LCN2, Lipocalin 2 in Bos taurus

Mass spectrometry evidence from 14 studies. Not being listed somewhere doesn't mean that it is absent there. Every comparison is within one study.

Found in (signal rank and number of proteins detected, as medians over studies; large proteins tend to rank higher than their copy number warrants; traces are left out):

- milk somatic cells	#5 of 1500 (1 study)
- milk	#57 of 400 (3 studies, 56 to 69)
- Brie cheese (microbial community with Bos taurus)	#200 of 1400 (1 study)
- kefir (microbial community with Bos taurus)	#110 of 390 (1 study)
- sour cream (microbial community with Bos taurus)	#120 of 400 (1 study)
- yogurt (microbial community with Bos taurus)	#140 of 580 (1 study)
- milk (Bos mutus with Bos taurus)	#130 of 410 (1 study)
- foodcrust	#120 of 230 (1 study)
- cottage cheese (microbial community with Bos taurus)	#290 of 700 (1 study)
- vitreous humor	#470 of 1200 (1 study)
- submandibular gland	#960 of 3100 (1 study)
- rumen epithelium	#1500 of 3000 (1 study)
- cumulus cells	#1400 of 2100 (1 study)
- kidney	#2700 of 5200 (1 study)

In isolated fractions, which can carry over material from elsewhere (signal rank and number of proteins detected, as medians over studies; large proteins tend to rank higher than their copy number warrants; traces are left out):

- infant formula, extracellular vesicles	#65 of 480 (1 study)
- milk, extracellular vesicles	#120 of 490 (1 study)
- blood serum, filter-retained particles	#260 of 1100 (1 study)

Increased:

- culture medium of knee articular cartilage explants from 1-2-week-old calves | TNFα/IL-6/sIL-6R cytokines vs untreated | 2.4× (n=3)
- culture medium of knee articular cartilage explants from 1-2-week-old calves | injury plus cytokines vs untreated | 2.6× (n=3)